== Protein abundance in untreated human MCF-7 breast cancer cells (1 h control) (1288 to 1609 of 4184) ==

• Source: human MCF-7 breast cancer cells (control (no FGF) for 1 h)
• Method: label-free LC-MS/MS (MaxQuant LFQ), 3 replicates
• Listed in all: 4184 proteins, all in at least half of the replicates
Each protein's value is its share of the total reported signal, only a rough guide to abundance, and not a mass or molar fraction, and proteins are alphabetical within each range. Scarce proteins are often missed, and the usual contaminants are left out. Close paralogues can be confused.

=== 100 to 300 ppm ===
Angio-associated migratory cell protein (AAMP); ATP-binding cassette sub-family F member 2 (ABCF2); 3-ketoacyl-CoA thiolase, peroxisomal (ACAA1); Medium-chain specific acyl-CoA dehydrogenase, mitochondrial (ACADM); Short/branched chain specific acyl-CoA dehydrogenase, mitochondrial (ACADSB); Arf-GAP with coiled-coil, ANK repeat and PH domain-containing protein 2 (ACAP2); Apoptotic chromatin condensation inducer in the nucleus (ACIN1); Acylglycerol kinase, mitochondrial (AGK); Allograft inflammatory factor 1-like (AIF1L); Aflatoxin B1 aldehyde reductase member 2 (AKR7A2); AP-1 complex subunit gamma-1 (AP1G1); AP-2 complex subunit sigma (AP2S1); Acylamino-acid-releasing enzyme (APEH); Apoptosis inhibitor 5 (API5); ADP-ribosylation factor 6 (ARF6); ADP-ribosylation factor GTPase-activating protein 2 (ARFGAP2); AT-rich interactive domain-containing protein 2 (ARID2); ADP-ribosylation factor-like protein 3 (ARL3); ADP-ribosylation factor-like protein 8B (ARL8B); Sodium/potassium-transporting ATPase subunit beta-1 (ATP1B1).
ATP synthase F(0) complex subunit j, mitochondrial (ATP5MJ); V-type proton ATPase subunit B, brain isoform (ATP6V1B2); V-type proton ATPase subunit C 1 (ATP6V1C1); BPTF-associated chromatin complex component 1 (BACC1); Large proline-rich protein BAG6 (BAG6); Brain acid soluble protein 1 (BASP1); Tyrosine-protein kinase BAZ1B (BAZ1B); Pre-mRNA-splicing factor SPF27 (BCAS2); D-beta-hydroxybutyrate dehydrogenase, mitochondrial (BDH1); 3'(2'),5'-bisphosphate nucleotidase 1 (BPNT1); Protein BRICK1 (BRK1); Protein C10 (C12orf57); UPF0488 protein C8orf33 (C8orf33); Multifunctional protein CAD (CAD); Adenylyl cyclase-associated protein 2 (CAP2); Histone-arginine methyltransferase CARM1 (CARM1); Coiled-coil domain-containing protein 124 (CCDC124); Coiled-coil domain-containing protein 6 (CCDC6); CD2 antigen cytoplasmic tail-binding protein 2 (CD2BP2); CD59 glycoprotein (CD59).
Serine/threonine-protein kinase MRCK beta (CDC42BPB); Parafibromin (CDC73); Craniofacial development protein 1 (CFDP1); Chromodomain-helicase-DNA-binding protein 4 (CHD4); Protein cholesin (CHLSN); Charged multivesicular body protein 1a (CHMP1A); Charged multivesicular body protein 1b (CHMP1B); Probable cytosolic iron-sulfur protein assembly protein CIAO1 (CIAO1); Cytosolic iron-sulfur assembly component 2B (CIAO2B); Anamorsin (CIAPIN1); Claudin-3 (CLDN3); Chloride intracellular channel protein 4 (CLIC4); ATP-dependent Clp protease proteolytic subunit, mitochondrial (CLPP); Clustered mitochondria protein homolog (CLUH); Carboxymethylenebutenolidase homolog (CMBL); Calponin-2 (CNN2); Coatomer subunit alpha (COPA); COP9 signalosome complex subunit 3 (COPS3); COP9 signalosome complex subunit 4 (COPS4); COP9 signalosome complex subunit 6 (COPS6).
Coronin-1C (CORO1C); Crk-like protein (CRKL); Rootletin (CROCC); Tyrosine-protein kinase CSK (CSK); Cleavage stimulation factor subunit 1 (CSTF1); Cleavage stimulation factor subunit 2 (CSTF2); Lysosomal protective protein (CTSA); Cullin-3 (CUL3); NADH-cytochrome b5 reductase 3 (CYB5R3); Drebrin-like protein (DBNL); Dynactin subunit 1 (DCTN1); Probable ATP-dependent RNA helicase DDX23 (DDX23); ATP-dependent RNA helicase DDX42 (DDX42); Density-regulated protein (DENR); Delta(24)-sterol reductase (DHCR24); Deoxyhypusine synthase (DHPS); 2-oxoadipate dehydrogenase complex component E1 (DHTKD1); Dihydrolipoyllysine-residue acetyltransferase component of pyruvate dehydrogenase complex, mitochondrial (DLAT); Dynein axonemal heavy chain 5 (DNAH5); DnaJ homolog subfamily C member 7 (DNAJC7).
Dynamin-2 (DNM2); Protein DOP1B (DOP1B); Dihydropyrimidinase-related protein 2 (DPYSL2); Cytoplasmic dynein 1 light intermediate chain 1 (DYNC1LI1); Dynein light chain Tctex-type 1 (DYNLT1); Enhancer of mRNA-decapping protein 4 (EDC4); EF-hand domain-containing protein D1 (EFHD1); EH domain-binding protein 1-like protein 1 (EHBP1L1); Translation initiation factor eIF2B subunit alpha (EIF2B1); Eukaryotic translation initiation factor 4E-binding protein 1 (EIF4EBP1); Eukaryotic translation initiation factor 4 gamma 2 (EIF4G2); Zinc phosphodiesterase ELAC protein 2 (ELAC2); Ribosomal RNA small subunit methyltransferase NEP1 (EMG1); Epidermal growth factor receptor substrate 15-like 1 (EPS15L1); Erlin-2 (ERLIN2); Endoplasmic reticulum metallopeptidase 1 (ERMP1); Exocyst complex component 3 (EXOC3); Exosome complex component MTR3 (EXOSC6); FAS-associated factor 2 (FAF2); Oxaloacetate tautomerase FAHD1, mitochondrial (FAHD1).
Constitutive coactivator of PPAR-gamma-like protein 1 (FAM120A); Protein FAM162A (FAM162A); Fatty acyl-CoA reductase 1 (FAR1); Phenylalanine--tRNA ligase beta subunit (FARSB); Peptidyl-prolyl cis-trans isomerase FKBP10 (FKBP10); Peptidyl-prolyl cis-trans isomerase FKBP5 (FKBP5); FLYWCH family member 2 (FLYWCH2); Hepatocyte nuclear factor 3-alpha (FOXA1); FERM domain-containing protein 8 (FRMD8); Lysosomal alpha-glucosidase (GAA); Guanidinoacetate N-methyltransferase (GAMT); Trans-acting T-cell-specific transcription factor GATA-3 (GATA3); Stalled ribosome sensor GCN1 (GCN1); Rab GDP dissociation inhibitor alpha (GDI1); Elongation factor G, mitochondrial (GFM1); GDNF family receptor alpha-1 (GFRA1); GDP-L-fucose synthase (GFUS); Gamma-glutamyl hydrolase (GGH); Guanine nucleotide-binding protein G(i) subunit alpha-3 (GNAI3); Guanine nucleotide-binding protein G(I)/G(S)/G(O) subunit gamma-12 (GNG12).
Golgi reassembly-stacking protein 2 (GORASP2); Glutamate-rich WD repeat-containing protein 1 (GRWD1); Maleylacetoacetate isomerase (GSTZ1); Histone H1.10 (H1-10); Hepatoma-derived growth factor-related protein 2 (HDGFL2); Haloacid dehalogenase-like hydrolase domain-containing 5 (HDHD5); Vigilin (HDLBP); Porphobilinogen deaminase (HMBS); Heterochromatin protein 1-binding protein 3 (HP1BP3); Hydroxysteroid dehydrogenase-like protein 2 (HSDL2); Hsp70-binding protein 1 (HSPBP1); Isoleucine--tRNA ligase, mitochondrial (IARS2); Insulin-degrading enzyme (IDE); Integrin alpha-M (ITGAM); Inositol 1,4,5-trisphosphate-gated calcium channel ITPR3 (ITPR3); Kynureninase (KYNU); Endoribonuclease LACTB2 (LACTB2); Delta(14)-sterol reductase LBR (LBR); Protein lin-7 homolog C (LIN7C); Leucine-rich repeat-containing protein 41 (LRRC41).
Protein LSM12 (LSM12); U6 snRNA-associated Sm-like protein LSm5 (LSM5); Luc7-like protein 3 (LUC7L3); Acyl-protein thioesterase 2 (LYPLA2); Complex III assembly factor LYRM7 (LYRM7); ADP-ribose glycohydrolase MACROD1 (MACROD1); Dual specificity mitogen-activated protein kinase kinase 1 (MAP2K1); Mitogen-activated protein kinase 3 (MAPK3); Microtubule-associated protein tau (MAPT); Mitochondrial antiviral-signaling protein (MAVS); Myoglobin (MB); Methylated-DNA--protein-cysteine methyltransferase (MGMT); Migration and invasion enhancer 1 (MIEN1); Malectin (MLEC); MMS19 nucleotide excision repair protein homolog (MMS19); Methylmalonyl-CoA mutase, mitochondrial (MMUT); Large ribosomal subunit protein uL1m (MRPL1); Large ribosomal subunit protein mL41 (MRPL41); Large ribosomal subunit protein mL49 (MRPL49); Small ribosomal subunit protein uS17m (MRPS17).
Small ribosomal subunit protein mS40 (MRPS18B); Small ribosomal subunit protein mS22 (MRPS22); Small ribosomal subunit protein mS27 (MRPS27); Metastasis-associated protein MTA2 (MTA2); Protein LYRIC (MTDH); Bifunctional methylenetetrahydrofolate dehydrogenase/cyclohydrolase, mitochondrial (MTHFD2); Exosome RNA helicase MTR4 (MTREX); Mevalonate kinase (MVK); Myoferlin (MYOF); N-alpha-acetyltransferase 10 (NAA10); Gamma-soluble NSF attachment protein (NAPG); Protein NDRG3 (NDRG3); NADH dehydrogenase [ubiquinone] 1 alpha subcomplex subunit 10, mitochondrial (NDUFA10); NADH dehydrogenase [ubiquinone] 1 alpha subcomplex subunit 2 (NDUFA2); NADH dehydrogenase [ubiquinone] 1 beta subcomplex subunit 3 (NDUFB3); NADH dehydrogenase [ubiquinone] 1 subunit C2 (NDUFC2/NDUFC2-KCTD14); NADH dehydrogenase [ubiquinone] iron-sulfur protein 8, mitochondrial (NDUFS8); NADH dehydrogenase [ubiquinone] flavoprotein 1, mitochondrial (NDUFV1); NADH dehydrogenase [ubiquinone] flavoprotein 2, mitochondrial (NDUFV2); Na(+)/H(+) exchange regulatory cofactor NHE-RF2 (NHERF2).
Protein Niban 2 (NIBAN2); Omega-amidase NIT2 (NIT2); Nucleolar protein 3 (NOL3); Nucleolar protein 58 (NOP58); Nuclear receptor 2C2-associated protein (NR2C2AP); RNA cytosine C(5)-methyltransferase NSUN2 (NSUN2); N-terminal Xaa-Pro-Lys N-methyltransferase 1 (NTMT1); ADP-ribose pyrophosphatase, mitochondrial (NUDT9); Nuclear pore membrane glycoprotein 210 (NUP210); Nuclear pore glycoprotein p62 (NUP62); Nuclear pore complex protein Nup93 (NUP93); OCIA domain-containing protein 1 (OCIAD1); 2-oxoglutarate dehydrogenase complex component E1 (OGDH); Dynamin-like GTPase OPA1, mitochondrial (OPA1); Oligosaccharyltransferase complex subunit OSTC (OSTC); Protein kinase C and casein kinase substrate in neurons protein 3 (PACSIN3); Polyadenylate-binding protein-interacting protein 2 (PAIP2); PRKC apoptosis WT1 regulator protein (PAWR); Protein PBDC1 (PBDC1); Pyruvate carboxylase, mitochondrial (PC).
Phosphoenolpyruvate carboxykinase [GTP], mitochondrial (PCK2); PEST proteolytic signal-containing nuclear protein (PCNP); Prenylcysteine oxidase 1 (PCYOX1); Pyruvate dehydrogenase E1 component subunit alpha, somatic form, mitochondrial (PDHA1); PDZ and LIM domain protein 1 (PDLIM1); Phosphorylated adapter RNA export protein (PHAX); Phosphatidylinositol-binding clathrin assembly protein (PICALM); Peptidyl-prolyl cis-trans isomerase NIMA-interacting 1 (PIN1); Phosphatidylinositol transfer protein alpha isoform (PITPNA); Plastin-1 (PLS1); Pinin (PNN); Polyribonucleotide nucleotidyltransferase 1, mitochondrial (PNPT1); DNA-directed RNA polymerases I and III subunit RPAC2 (POLR1D); Peptidyl-prolyl cis-trans isomerase D (PPID); Peptidyl-prolyl cis-trans isomerase-like 3 (PPIL3); Serine/threonine-protein phosphatase PP1-gamma catalytic subunit (PPP1CC); Protein phosphatase 1 regulatory subunit 7 (PPP1R7); Serine/threonine-protein phosphatase 2A 55 kDa regulatory subunit B alpha isoform (PPP2R2A); Protein phosphatase 3 catalytic subunit alpha (PPP3CA); Serine/threonine-protein phosphatase 4 catalytic subunit (PPP4C).
cAMP-dependent protein kinase type I-alpha regulatory subunit (PRKAR1A); U4/U6 small nuclear ribonucleoprotein Prp3 (PRPF3); U4/U6 small nuclear ribonucleoprotein Prp31 (PRPF31); Pre-mRNA-processing factor 6 (PRPF6); Pre-mRNA-processing-splicing factor 8 (PRPF8); Ribose-phosphate pyrophosphokinase 1 (PRPS1); Protein PRRC1 (PRRC1); Phosphoserine aminotransferase (PSAT1); Proteasome inhibitor PI31 subunit (PSMF1); Tyrosine-protein phosphatase non-receptor type 11 (PTPN11); Peptidyl-tRNA hydrolase 2, mitochondrial (PTRH2); Pseudouridylate synthase 7 homolog (PUS7); Pyrroline-5-carboxylate reductase 3 (PYCR3); Glutamine--tRNA ligase (QARS1); Ras-related protein Rab-25 (RAB25); Ras-related protein Rab-35 (RAB35); Ras-related protein Rab-3A (RAB3A); Ras-related protein Rab-5A (RAB5A); Geranylgeranyl transferase type-2 subunit beta (RABGGTB); Guanine nucleotide exchange factor MSS4 (RABIF).
mRNA export factor RAE1 (RAE1); Splicing factor 45 (RBM17); E3 ubiquitin-protein ligase RBX1 (RBX1); Reticulocalbin-2 (RCN2); ATP-dependent DNA helicase Q1 (RECQL); Rho-related GTP-binding protein RhoG (RHOG); Reactive oxygen species modulator 1 (ROMO1); Ribose-5-phosphate isomerase (RPIA); Regulation of nuclear pre-mRNA domain-containing protein 1B (RPRD1B); Ribosome-binding protein 1 (RRBP1); Ribosomal L1 domain-containing protein 1 (RSL1D1); Protein S100-A14 (S100A14); Spliceosome associated factor 3, U4/U6 recycling protein (SART3); Stromal cell-derived factor 2-like protein 1 (SDF2L1); 45 kDa calcium-binding protein (SDF4); Protein transport protein Sec23B (SEC23B); Protein transport protein Sec24C (SEC24C); Septin-8 (SEPTIN8); Leukocyte elastase inhibitor (SERPINB1); Histone-lysine N-methyltransferase SETD7 (SETD7).
Splicing factor 3A subunit 2 (SF3A2); Serine hydroxymethyltransferase, cytosolic (SHMT1); Shootin-1 (SHTN1); Superkiller complex protein 8 (SKIC8); Mitochondrial dicarboxylate carrier (SLC25A10); ADP/ATP translocase 1 (SLC25A4); Cationic amino acid transporter 2 (SLC7A2); SWI/SNF-related matrix-associated actin-dependent regulator of chromatin subfamily A member 5 (SMARCA5); SWI/SNF complex subunit SMARCC2 (SMARCC2); Structural maintenance of chromosomes protein 2 (SMC2); Structural maintenance of chromosomes protein 3 (SMC3); Survival of motor neuron-related-splicing factor 30 (SMNDC1); U5 small nuclear ribonucleoprotein 40 kDa protein (SNRNP40); Signal peptidase complex subunit 2 (SPCS2); Kunitz-type protease inhibitor 2 (SPINT2); Serine palmitoyltransferase 1 (SPTLC1); Sequestosome-1 (SQSTM1); Signal recognition particle subunit SRP68 (SRP68); Double-stranded RNA-binding protein Staufen homolog 1 (STAU1); Dolichyl-diphosphooligosaccharide--protein glycosyltransferase subunit STT3A (STT3A).
Protein SGT1 homolog (SUGT1); Surfeit locus protein 4 (SURF4); Synapse-associated protein 1 (SYAP1); Nesprin-2 (SYNE2); Serine/threonine-protein kinase TAO1 (TAOK1); F-box-like/WD repeat-containing protein TBL1XR1 (TBL1XR1); FAST kinase domain-containing protein 4 (TBRG4); Protein THEM6 (THEM6); Thimet oligopeptidase (THOP1); Mitochondrial import inner membrane translocase subunit Tim8 A (TIMM8A); TIP41-like protein (TIPRL); Triokinase/FMN cyclase (TKFC); Talin-1 (TLN1); Transmembrane 9 superfamily member 2 (TM9SF2); Transmembrane emp24 domain-containing protein 4 (TMED4); Transmembrane protein 43 (TMEM43); Protein O-mannosyl-transferase TMTC3 (TMTC3); DNA topoisomerase 2-beta (TOP2B); Thyroid receptor-interacting protein 11 (TRIP11); tRNA methyltransferase 10 homolog C (TRMT10C).
CCA tRNA nucleotidyltransferase 1, mitochondrial (TRNT1); Translin-associated protein X (TSNAX); Thiosulfate sulfurtransferase (TST); Tubulin--tyrosine ligase-like protein 12 (TTLL12); Gamma-tubulin complex component 3 (TUBGCP3); UDP-N-acetylhexosamine pyrophosphorylase (UAP1); Ubiquitin-conjugating enzyme E2 E1 (UBE2E1); Ubiquitin-conjugating enzyme E2 T (UBE2T); Ubiquitin-conjugating enzyme E2 Z (UBE2Z); Ubiquilin-4 (UBQLN4); Putative E3 ubiquitin-protein ligase UBR7 (UBR7); Ubiquitin carboxyl-terminal hydrolase isozyme L3 (UCHL3); Ubiquitin carboxyl-terminal hydrolase isozyme L5 (UCHL5); Ubiquitin-fold modifier-conjugating enzyme 1 (UFC1); UDP-glucose 6-dehydrogenase (UGDH); UDP-glucose:glycoprotein glucosyltransferase 1 (UGGT1); UTP--glucose-1-phosphate uridylyltransferase (UGP2); Ubiquitin carboxyl-terminal hydrolase 10 (USP10); Synaptic vesicle membrane protein VAT-1 homolog (VAT1); 5'-3' exoribonuclease 2 (XRN2).
Zinc finger protein 706 (ZNF706); Protein ZNRD2 (ZNRD2).